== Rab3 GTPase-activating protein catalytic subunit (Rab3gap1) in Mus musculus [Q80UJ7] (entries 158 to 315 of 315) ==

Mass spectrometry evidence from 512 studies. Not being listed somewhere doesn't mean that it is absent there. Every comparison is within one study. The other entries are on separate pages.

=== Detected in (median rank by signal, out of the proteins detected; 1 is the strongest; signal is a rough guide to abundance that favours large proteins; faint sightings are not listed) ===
* natural killer cells; no. 2300 of 4600 (2 studies, 2100 to 2500)
* RAW264.7 cells; no. 2500 of 5300 (3 studies, 1900 to 2500)
* Paneth cells; no. 2300 of 4600 (1 study)
* pancreas; no. 2900 of 7000 (3 studies, 800 to 3500)
* heart; no. 2300 of 4200 (14 studies, middle half 2000 to 2700)
* primary myoblasts; no. 2700 of 6000 (1 study)
* small intestine; no. 2700 of 6000 (2 studies, 1800 to 3600)
* IMG microglial cells; no. 3100 of 7700 (2 studies, 2800 to 3400)
* left atrium; no. 2600 of 5300 (2 studies, 2200 to 2900)
* liver; no. 2700 of 5700 (47 studies, middle half 2000 to 3400)
* spleen T cells; no. 2000 of 3300 (1 study)
* alveolar type 2 cells; no. 2200 of 3700 (1 study)
* gastric epithelial cells; no. 2300 of 4400 (1 study)
* naive CD8+ T cells; no. 2300 of 4300 (1 study)
* paw skin; no. 3000 of 6900 (2 studies)
* microglia; no. 2900 of 6300 (7 studies, 510 to 4100)
* bone marrow neutrophils; no. 2300 of 4100 (2 studies, 1900 to 2700)
* mast cells; no. 2900 of 6600 (1 study)
* bone marrow; no. 3200 of 7600 (2 studies, 1700 to 4700)
* glomerulus; no. 2600 of 5100 (4 studies, 1200 to 3300)
* soleus muscle; no. 2600 of 4900 (4 studies, 940 to 3100)
* glomerular endothelial cells; no. 2400 of 4000 (1 study)
* thymus; no. 3300 of 7800 (3 studies, 2200 to 4000)
* hematopoietic progenitor cells; no. 3000 of 6600 (1 study)
* KPK cells; no. 2300 of 3700 (1 study)
* bone marrow pro/pre-B cells; no. 2400 of 4200 (1 study)
* lineage-negative bone marrow cells; no. 2400 of 4000 (1 study)
* pluripotent stem cells; no. 3200 of 7000 (1 study)
* adipose tissue; no. 3100 of 6500 (1 study)
* hippocampal CA pyramidal cell layer; no. 2300 of 3800 (1 study)
* Neuro-2a cells; no. 3200 of 7200 (2 studies, 2700 to 3800)
* T cells; no. 3100 of 6800 (2 studies, 3000 to 3300)
* brain endothelial cells; no. 3100 of 6400 (2 studies, 3000 to 3100)
* muscle; no. 2300 of 3500 (1 study)
* mesangial cells; no. 2300 of 3500 (1 study)
* lung; no. 3100 of 6300 (13 studies, middle half 1800 to 3600)
* kidney; no. 3000 of 5800 (18 studies, middle half 2300 to 3500)
* osteoclasts; no. 2300 of 3400 (1 study)
* KP-1 cells; no. 2400 of 3600 (1 study)
* peritoneal mast cells; no. 2700 of 4700 (1 study)
* lung adenocarcinoma cells; no. 2900 of 5500 (1 study)
* epididymal white adipose tissue; no. 2900 of 5500 (4 studies, 2000 to 3100)
* peritoneal exudate cells; no. 2800 of 4700 (1 study)
* stomach; no. 3500 of 7700 (3 studies, 1600 to 4300)
* sciatic nerve; no. 3300 of 6700 (4 studies, 2100 to 3500)
* T-cell blasts; no. 2600 of 4100 (1 study)
* bone marrow monocytes; no. 2600 of 4100 (1 study)
* cardiac outflow tract; no. 3200 of 6200 (1 study)
* tendon; no. 2400 of 3600 (1 study)
* quadriceps muscle; no. 2600 of 4200 (2 studies, 1800 to 3600)
* alveolar macrophages; no. 2600 of 4000 (1 study)
* preCFU-E bone marrow progenitors; no. 2700 of 4400 (1 study)
* gastruloids; no. 2900 of 5000 (1 study)
* sperm; no. 2800 of 4600 (2 studies, 2700 to 2900)
* AML12 cells; no. 3200 of 5800 (2 studies, 2600 to 3700)
* peritoneal macrophages; no. 3400 of 6800 (1 study)
* pancreatic cancer cells; no. 3500 of 7100 (1 study)
* primary neurons; no. 4000 of 9200 (1 study)
* CD8+ T cells; no. 3400 of 6800 (9 studies, middle half 2900 to 3600)
* inhibitory forebrain neurons; no. 2600 of 3800 (1 study)
* aorta; no. 2900 of 4600 (2 studies, 2500 to 3300)
* head; no. 3200 of 5800 (1 study)
* kidney tubules; no. 3500 of 6600 (1 study)
* CLU177 cells; no. 2700 of 4100 (1 study)
* spinal cord stem cell cultures; no. 3800 of 7700 (1 study)
* embryonic stem cells; no. 3100 of 5100 (18 studies, middle half 2700 to 3300)
* Hoxb8 progenitor cells; no. 3000 of 4800 (1 study)
* liver-recruited macrophages; no. 3000 of 4600 (1 study)
* ovary; no. 3600 of 6900 (2 studies, 2000 to 5300)
* splenic red pulp macrophages; no. 3500 of 6400 (1 study)
* CGR8 cells; no. 3400 of 6000 (1 study)
* proximal colon; no. 3400 of 5900 (1 study)
* small cell lung cancer cells; no. 3400 of 5700 (1 study)
* right ventricle; no. 3200 of 4900 (3 studies, 2400 to 3400)
* colon (Mus musculus with Citrobacter rodentium); no. 3100 of 4700 (1 study)
* distal colon; no. 3500 of 6000 (1 study)
* left ventricle; no. 3200 of 4900 (4 studies, 2100 to 3800)
* intestinal epithelial cells; no. 3900 of 7300 (1 study)
* ileum; no. 3600 of 6100 (1 study)
* retinal progenitor cells; no. 3200 of 4700 (1 study)
* intestine; no. 4200 of 7600 (3 studies, 2900 to 4900)
* pancreatic epithelial cells; no. 3600 of 5400 (1 study)
* neural stem cells; no. 4100 of 6500 (2 studies, 2600 to 5700)
* hippocampal graft (Homo sapiens with Mus musculus); no. 5000 of 7600 (1 study)

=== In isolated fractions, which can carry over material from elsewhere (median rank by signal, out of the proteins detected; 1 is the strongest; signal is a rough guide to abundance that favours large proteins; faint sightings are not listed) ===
* testis, 80S ribosomes; no. 310 of 1300 (1 study)
* primary myoblasts, cytoplasm; no. 620 of 3800 (1 study)
* cerebral cortex, synaptoneurosomes; no. 940 of 8600 (1 study)
* brain endothelial cells, extracellular vesicles; no. 780 of 4900 (1 study)
* brain, synaptoneurosomes; no. 920 of 4300 (1 study)
* hippocampus, cytosol; no. 1400 of 7800 (1 study)
* cerebral cortex, cytosol; no. 1400 of 8200 (1 study)
* brain, membranes; no. 1100 of 3900 (1 study)
* cerebral cortex, synaptosomes; no. 1500 of 6400 (2 studies, 920 to 2100)
* hippocampus, synaptosomes; no. 1600 of 6400 (2 studies, 810 to 2400)
* small intestinal epithelial cells, membranes; no. 1700 of 6400 (1 study)
* bone marrow, membranes; no. 2500 of 8500 (1 study)

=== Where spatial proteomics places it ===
* endoplasmic reticulum and golgi apparatus; E14TG2a cells

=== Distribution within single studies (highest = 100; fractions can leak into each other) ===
* metaphase II oocytes 100, 2-cell embryo 98, germinal vesicle oocytes 96, 1-cell embryo 88, down to morula 13
* brain 100, kidney 56, liver 50
* 4-cell embryo 100, late 2-cell embryo 96, MII oocytes 87, late 1-cell embryo 86, down to blastocyst 11
* brain 100, kidney 62, liver 55
* brain 100, skeletal muscle 100, gonadal adipose tissue 63, lung 58, down to heart 33
* dorsal spinal cord 100, dorsal root ganglion 71, paw skin 58, sciatic nerve 45
* fractions of 4T1 cells: large extracellular vesicles 100, blebbisomes 73, small extracellular vesicles 46, 2800 g pellet 43, down to motile vesicles 19

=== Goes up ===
* 4 weeks vs 1 week of age — brain of C57BL/6J mice — 2.4-fold (n=9)
* ZNG1 mutant vs wild type, both with Beng50 — cultured mouse cells with mutant ZNG1 vs cultured mouse cells with wild-type ZNG1 — 1.7-fold (n=4)
* ethanol vs untreated, in wild-type cells — mouse kidney medullary (KM) cells — 3-fold (n=3)
* ethanol vs untreated, in Bbs4 knockout cells — mouse kidney medullary (KM) cells — 2.5-fold (n=3)
* hepatocyte-specific Atg7 knockout vs control — cytoplasmic fraction of livers from 3-month-old C57BL/6 mice — 2.1-fold
* hepatocyte Atg7 knockout with p62 S351A vs control — cytoplasmic fraction of livers from 3-month-old C57BL/6 mice — 1.6-fold
* postnatal day 5 vs day 2 — oocytes isolated from mouse ovaries — 2.6-fold (n=6)
* postnatal day 15 vs day 10 — oocytes isolated from mouse ovaries — 2.4-fold (n=6)
* 24 h 2D culture of primary hepatocytes vs whole liver — primary hepatocytes isolated from liver of adult male C57BL/6NTac mice and 2D-cultured vs liver of adult male C57BL/6NTac mice — 2.3-fold (n=8)
* zygotene vs leptotene spermatocytes — sorted male germ cells from mouse testis — 1.5-fold (n=3)

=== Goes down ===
* 8-cell embryo vs 4-cell embryo — mouse oocytes and preimplantation embryos — 1.6-fold (n=3)
* anti-IgM + anti-CD40 (40 h) vs naive — B cells purified from lymph nodes of adult C57BL/6 mice — 1.6-fold (n=3)
* blastocyst vs full-grown oocyte — blastocysts from C57BL/6J female x PWK/PhJ male mice, cultured in vitro from 8-cell embryos vs full-grown oocytes of C57BL/6J female mice — 190-fold (n=2)
* DSS colitis day 80 vs healthy — decellularized extracellular matrix of colon from mice — 2.5-fold (n=5)
* 96 h vs 0 h — mouse embryonic stem cell-derived gastruloids — 1.5-fold (n=3)
* 120 h vs 0 h — mouse embryonic stem cell-derived gastruloids — 1.7-fold (n=3)
* day 21 vs day 7 of osteogenic differentiation — matrix vesicles isolated from extracellular matrix of MC3T3-E1 mouse osteoblast cultures — 1.8-fold (n=3)
* 4F mini-oocytes (day 21) vs in vivo fully grown oocytes — oocyte-like cells (mini-oocytes) induced in culture from mouse embryonic stem cells vs fully grown oocytes collected from ovaries of mice — 3.1-fold (n=3)
* 8F mini-oocytes (day 21) vs in vivo fully grown oocytes — oocyte-like cells (mini-oocytes) induced in culture from mouse embryonic stem cells vs fully grown oocytes collected from ovaries of mice — 2.8-fold (n=3)
* morula vs 8-cell embryo — mouse oocytes and pre-implantation embryos, zona pellucida removed — 5.5-fold (n=2)
* morula vs 8-cell embryo — mouse oocytes and preimplantation embryos — 1.8-fold (n=3)
* valinomycin with oleic acid vs valinomycin alone — mouse NIH-3T3 fibroblasts — quantified only in Valinomycin (n=3)
* Oat knockout vs heterozygous — retina of Oat mutant mouse line — 1.7-fold (n=4)

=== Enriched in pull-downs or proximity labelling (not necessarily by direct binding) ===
* R3 peptide pull-down vs A3 control peptide pull-down — pull-downs with biotinylated peptides from sciatic nerve axoplasm of mice — 10-fold (n=3)
* R4 peptide pull-down vs N4 control peptide pull-down — pull-downs with biotinylated peptides from sciatic nerve axoplasm of mice — 10-fold (n=3)
* APEX2 labeling vs APEX2-negative control — streptavidin pull-downs from ventral midbrain of adult mice with APEX2 expressed in dopaminergic neurons — quantified only in VM APEX2 (n=4)

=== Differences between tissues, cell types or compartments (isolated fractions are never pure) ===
* MoVes vs large EVs — extracellular vesicles from mouse 4T1 breast cancer cells — 6-fold lower (n=3)
* isolated brain endothelial cells vs full brain tissue — Mus musculus — 2.8-fold lower (n=4)
* kidney vs brain — Mus musculus — 1.8-fold lower (n=2)
* kidney vs brain — Mus musculus — 1.6-fold lower (n=2)
* liver vs brain — Mus musculus — 2-fold lower (n=2)
* liver vs brain — Mus musculus — 1.8-fold lower (n=2)
* pDC vs cDC1 — Mus musculus — 1.6-fold higher (n=4)

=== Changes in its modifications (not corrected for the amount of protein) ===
* S536 phosphorylation (Q80UJ7): BCNU and auranofin (2 h) vs untreated, both stimulated with insulin — 3T3-L1 adipocytes differentiated in culture from fibroblasts — 1.5-fold higher (n=4)
* S536 phosphorylation (Q80UJ7): insulin stimulation vs no insulin, both untreated — 3T3-L1 adipocytes differentiated in culture from fibroblasts — quantified only in control insulin (n=4)
* S536 phosphorylation (Q80UJ7): insulin (100 nM, 10 min) vs no insulin, in control cells — mouse 3T3-L1 adipocytes differentiated in culture — 16-fold higher (n=6)
* S536 phosphorylation (Q80UJ7): insulin (100 nM, 10 min) vs no insulin, in MPQ-treated cells — mouse 3T3-L1 adipocytes differentiated in culture — quantified only in MPQ insulin (n=4)
* S536 phosphorylation (Q80UJ7): insulin (100 nM, 10 min) vs no insulin, in antimycin A-treated cells — mouse 3T3-L1 adipocytes differentiated in culture — 37-fold higher (n=4)
* S536 phosphorylation (Q80UJ7): TNF vs untreated, both insulin-stimulated — mouse 3T3-L1 adipocytes differentiated in culture — 3.7-fold lower (n=4)
* S536 phosphorylation (Q80UJ7): antimycin A vs untreated, both insulin-stimulated — mouse 3T3-L1 adipocytes differentiated in culture — 2-fold lower (n=4)
* S536 phosphorylation (Q80UJ7): JAK2 V617F vs wild-type JAK2, both untreated — mouse Ba/F3 pro-B cells expressing JAK2 — 3.7-fold higher (n=4)
* S536 phosphorylation (Q80UJ7): EPO vs untreated, wild-type JAK2 — mouse Ba/F3 pro-B cells expressing JAK2 — 5-fold higher (n=4)
* S536 phosphorylation (Q80UJ7): ruxolitinib and EPO vs EPO alone, wild-type JAK2 — mouse Ba/F3 pro-B cells expressing JAK2 — quantified only in WT EPO (n=4)
* S536 phosphorylation (Q80UJ7): HBSS starvation (1 h) vs fed DMEM, in ULK1-re-expressing cells — ULK1/ULK2 double knockout mouse embryonic fibroblasts — 1.7-fold lower (n=5)
* S536 phosphorylation (Q80UJ7): human ULK1 re-expression vs vector control, both starved in HBSS — ULK1/ULK2 double knockout mouse embryonic fibroblasts — 3.1-fold higher (n=5)
* S536 phosphorylation (Q80UJ7): Fgfr2 lacking exon 18 overexpression vs GFP — mouse NMuMG mammary epithelial cells stably expressing the indicated construct — 3-fold higher (n=4)
* S536 phosphorylation (Q80UJ7): Fgfr2 lacking exon 18 vs full-length Fgfr2 — mouse NMuMG mammary epithelial cells stably expressing the indicated construct — quantified only in Fgfr2-dE18 (n=4)
* S536 phosphorylation (Q80UJ7): Fgfr2 lacking exon 18 fused to Bicc1 vs full-length Fgfr2 fused to Bicc1 — mouse NMuMG mammary epithelial cells stably expressing the indicated construct — 2.7-fold higher (n=3)
* S579 and/or S581 phosphorylation (Q80UJ7): Fgfr2 lacking exon 18 overexpression vs GFP — mouse NMuMG mammary epithelial cells stably expressing the indicated construct — quantified only in GFP control (n=4)
* S579 and/or S581 phosphorylation (Q80UJ7): Fgfr2 lacking exon 18 vs full-length Fgfr2 — mouse NMuMG mammary epithelial cells stably expressing the indicated construct — quantified only in Fgfr2-FL (n=4)
* S590 phosphorylation (Q80UJ7): Fgfr2 lacking exon 18 overexpression vs GFP — mouse NMuMG mammary epithelial cells stably expressing the indicated construct — quantified only in GFP control (n=4)
* S83 phosphorylation (Q80UJ7): TrkC D240A;D242A knock-in vs wild type — cortex of 4-6 week-old mice — 1.4-fold lower (n=4)
* T535 phosphorylation (Q80UJ7): insulin (100 nM, 10 min) vs no insulin, in control cells — mouse 3T3-L1 adipocytes differentiated in culture — 6-fold higher (n=6)
* T535 phosphorylation (Q80UJ7): chronic insulin vs untreated, both insulin-stimulated — mouse 3T3-L1 adipocytes differentiated in culture — 7.3-fold lower (n=4)